Title: Rattus norvegicus Aldoa Fructose-bisphosphate aldolase A

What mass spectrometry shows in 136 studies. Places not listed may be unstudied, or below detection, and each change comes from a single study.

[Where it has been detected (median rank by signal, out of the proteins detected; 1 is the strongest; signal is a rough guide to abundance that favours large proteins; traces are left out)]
- medial prefrontal cortex: rank 3 of 4500 (1 study)
- nucleus accumbens: rank 6 of 5900 (2 studies, 4 to 9)
- thymus: rank 9 of 3800 (1 study)
- PC12 cells: rank 10 of 3600 (3 studies, 6 to 30)
- neocortex: rank 10 of 3300 (1 study)
- cultured neuronal cells: rank 14 of 6300 (1 study)
- cochlea: rank 8 of 2000 (1 study)
- skeletal muscle: rank 10 of 2600 (2 studies, 2 to 18)
- left atrium: rank 18 of 5600 (1 study)
- right atrium: rank 19 of 5700 (1 study)
- muscle: rank 10 of 1400 (1 study)
- left ventricle: rank 21 of 5400 (1 study)
- NR8383 cells: rank 18 of 3700 (2 studies, 7 to 29)
- brain: rank 16 of 3000 (8 studies, middle half 15 to 32)
- cardiomyocytes: rank 20 of 3500 (4 studies, 9 to 45)
- frontal cortex: rank 27 of 5800 (2 studies, 19 to 35)
- plantaris muscle: rank 12 of 1100 (1 study)
- hippocampus: rank 23 of 4000 (11 studies, middle half 13 to 28)
- medial amygdala: rank 25 of 4500 (1 study)
- INS-1E cells: rank 32 of 6300 (2 studies, 30 to 35)
- heart ventricle: rank 19 of 2100 (1 study)
- right ventricle: rank 24 of 3200 (2 studies, 21 to 27)
- tibialis anterior muscle: rank 11 of 640 (1 study)
- INS-1 cells: rank 34 of 5000 (1 study)
- cerebral cortex: rank 31 of 3900 (1 study)
- visual cortex: rank 22 of 1900 (1 study)
- trigeminal ganglion: rank 35 of 4800 (1 study)
- spinal cord: rank 40 of 5500 (4 studies, 22 to 54)
- gastrocnemius muscle: rank 11 of 400 (1 study)
- C6 cells: rank 18 of 1100 (2 studies, 14 to 22)
- INS-1 832/13 cells: rank 33 of 3200 (1 study)
- lateral septum: rank 37 of 3800 (1 study)
- cortical neurons: rank 42 of 3300 (2 studies, 35 to 48)
- retina: rank 16 of 520 (2 studies, 12 to 21)
- cerebellum molecular layer: rank 53 of 5100 (1 study)
- cerebellar white matter: rank 54 of 4900 (1 study)
- NR8383 macrophages: rank 30 of 1300 (1 study)
- ependymal cells: rank 28 of 1100 (1 study)
- cardiac fibroblasts: rank 47 of 2800 (1 study)
- heart: rank 42 of 2100 (13 studies, middle half 34 to 58)
- heart left ventricle: rank 54 of 3000 (6 studies, 22 to 79)
- kidney tubules: rank 75 of 5900 (1 study)
- bone marrow mesenchymal stromal cells: rank 85 of 7300 (1 study)
- ovary: rank 52 of 2400 (1 study)
- RCS cells: rank 62 of 3400 (1 study)
- colon: rank 48 of 1800 (1 study)
- cardiomyocyte-neuron co-culture: rank 57 of 2500 (1 study)
- astrocytes: rank 58 of 2200 (2 studies, 45 to 72)
- submandibular gland: rank 93 of 4700 (1 study)
- neurointermediate lobe of pituitary: rank 120 of 7400 (2 studies, 110 to 130)
- skin: rank 39 of 780 (1 study)
- cerebrospinal fluid: rank 39 of 730 (2 studies, 11 to 67)
- glomerulus: rank 140 of 6200 (1 study)
- prostate: rank 120 of 3900 (1 study)
- spinal dorsal horn: rank 85 of 1700 (1 study)
- testis: rank 130 of 3000 (4 studies, 100 to 350)
- kidney: rank 150 of 4000 (6 studies, 16 to 340)
- lung: rank 180 of 5100 (3 studies, 140 to 260)
- biotube graft: rank 100 of 1600 (1 study)
- spleen: rank 130 of 2600 (1 study)
- Sertoli cells: rank 170 of 4400 (1 study)
- R28 cells: rank 190 of 4200 (1 study)
- primitive heart tube: rank 290 of 7100 (1 study)
- oligodendrocyte precursor cells: rank 200 of 3400 (1 study)
- bronchoalveolar lavage fluid: rank 77 of 470 (1 study)
- atrial cardiomyocytes: rank 270 of 4400 (1 study)
- heart primordium: rank 380 of 7200 (1 study)
- urine: rank 280 of 1900 (1 study)
- periodontal ligament: rank 200 of 600 (1 study)
- spermatids: rank 580 of 4200 (1 study)
- spermatocytes: rank 610 of 4300 (1 study)
- blood: rank 380 of 1400 (1 study)
- primary hepatocytes: rank 580 of 2200 (1 study)
- liver: rank 730 of 3500 (10 studies, middle half 660 to 770)
- liver microtissues: rank 410 of 880 (1 study)

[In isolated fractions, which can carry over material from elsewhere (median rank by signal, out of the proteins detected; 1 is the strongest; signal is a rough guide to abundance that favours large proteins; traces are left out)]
- NR8383 macrophages, culture medium: rank 4 of 540 (1 study)
- NR8383 cells, culture medium: rank 5 of 450 (1 study)
- INS-1E cells, cytoplasm: rank 23 of 6800 (1 study)
- frontal cortex, synaptosomes: rank 23 of 6700 (1 study)
- striatum, membranes: rank 16 of 2400 (1 study)
- PC12 cells, culture medium: rank 13 of 1600 (2 studies, 7 to 19)
- cultured neuronal cells, culture medium: rank 19 of 2900 (1 study)
- neonatal ventricular myocytes, culture medium: rank 10 of 620 (1 study)
- prefrontal cortex, cytosol: rank 15 of 1200 (2 studies)
- hippocampus, synaptoneurosomes: rank 28 of 3800 (1 study)
- prefrontal cortex, non-synaptic mitochondria: rank 16 of 960 (1 study)
- brain, synaptic vesicles: rank 28 of 2300 (2 studies, 20 to 36)
- hippocampus, synaptosomes: rank 31 of 2100 (1 study)
- prefrontal cortex, synaptosol: rank 21 of 850 (1 study)
- C6 cells, culture medium: rank 26 of 630 (1 study)
- outer renal cortex, depleted of abundant proteins: rank 41 of 1500 (1 study)
- juxtamedullary renal cortex, depleted of abundant proteins: rank 48 of 1500 (1 study)
- heart, mitochondria: rank 42 of 790 (1 study)
- prefrontal cortex, synaptosomes: rank 63 of 1800 (1 study)
- cardiomyocytes, membranes and myofilaments: rank 59 of 1500 (1 study)
- cultured neurons, membranes: rank 92 of 2300 (1 study)
- right ventricle, mitochondria: rank 100 of 2500 (1 study)
- forebrain, postsynaptic density lattice: rank 40 of 360 (1 study)
- spermatids, manchette: rank 270 of 1700 (1 study)
- INS-1E cells, membranes: rank 890 of 9300 (1 study)
- L6 myoblasts, membranes: rank 760 of 6200 (1 study)
- INS-1E cells, nucleus: rank 1800 of 9300 (1 study)

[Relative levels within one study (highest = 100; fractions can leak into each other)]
- skeletal muscle 100, heart 14, brain 9, kidney 2, down to liver 1
- skeletal muscle 100, kidney 2, lung 2, testis 1
- brain 100, kidney 34, testis 26, liver 6
- fractions of INS-1E cells: cytoplasm 100, whole 32, membranes 2, nucleus 1

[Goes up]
- membrane-enriched fraction of rat L6 myoblast cell line differentiated into myotubes | 3 days of differentiation vs undifferentiated myoblasts | 1.6× (n=3)
- membrane-enriched fraction of rat L6 myoblast cell line differentiated into myotubes | 7-day myotubes vs undifferentiated myoblasts | 2.2× (n=3)
- primary oligodendrocyte precursor cells from neonatal rat cortex, differentiated in culture | 6 days of differentiation vs undifferentiated | 1.9× (n=2)

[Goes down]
- neonatal rat ventricular myocytes in culture | Tbx18 transduction vs GFP transduction | 1.5× (n=5)

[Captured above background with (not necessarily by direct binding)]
- streptavidin pull-downs from adult rat cardiomyocytes expressing Cavβ2b-V5-APEX2, treated with biotin-phenol | biotinylated (+H2O2) vs non-activated (-H2O2) Cavβ2b-APEX2 pull-down | 15× (n=3)

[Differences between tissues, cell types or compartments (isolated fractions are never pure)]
- Rattus norvegicus | brain vs liver | 17× higher (n=3)
- Rattus norvegicus | C6 glioma cells vs astrocytes | 2.2× higher (n=11)
- Rattus norvegicus | cardiac fibroblasts vs cardiomyocytes | 2× lower (n=3)
- femoral bone tissue of rats | defect callus with scaffold vs contralateral bone, diabetic rats, 21 days | 1.5× higher (n=4)
- Rattus norvegicus INS-1E cells | cytoplasm vs total lysate | 2.5× higher (n=3)
- Rattus norvegicus INS-1E cells | membrane fraction vs total lysate | 25× lower (n=3)
- Rattus norvegicus INS-1E cells | nucleus vs total lysate | 47× lower (n=3)
- Rattus norvegicus | kidney vs liver | 5.7× higher (n=3)
- Rattus norvegicus | tubules vs glomeruli, after ex vivo perifusion | 2.7× higher (n=3)
- Rattus norvegicus | liver vs brain | 27× lower (n=8, technical repeats)
- Rattus norvegicus | skeletal muscle vs liver, both fresh frozen | 360× higher (n=4)
- heart tissue of rats | right atrium vs right ventricle | 1.5× lower (n=3)
- Rattus norvegicus | skeletal muscle vs heart | 8.7× higher (n=8, technical repeats)
- Rattus norvegicus | leg muscle vs kidney | 49× higher (n=4)
- Rattus norvegicus | testis vs liver, both fresh frozen | 6.6× higher (n=4)
- Rattus norvegicus | testis vs kidney | 1.5× lower (n=4)
- Rattus norvegicus | testis vs liver | 4.9× higher (n=3)

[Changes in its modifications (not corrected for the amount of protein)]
- S46 phosphorylation (P05065): differentiated rat L6 myotubes | hyperosmotic stress vs untreated | 1.6× higher (n=3)